Mesocricetus auratus Pitpnb (Phosphatidylinositol transfer protein beta isoform)

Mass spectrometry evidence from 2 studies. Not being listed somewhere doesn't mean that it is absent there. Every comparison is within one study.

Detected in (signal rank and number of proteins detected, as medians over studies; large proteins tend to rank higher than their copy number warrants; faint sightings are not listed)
* inferior colliculus  #1500 of 5000 (1 study)
* BHK-21 cells  #1800 of 7000 (1 study)

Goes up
* 4 °C cold exposure vs 37 °C, in hamster BHK-21 fibroblast cells: 1.5-fold (n=4)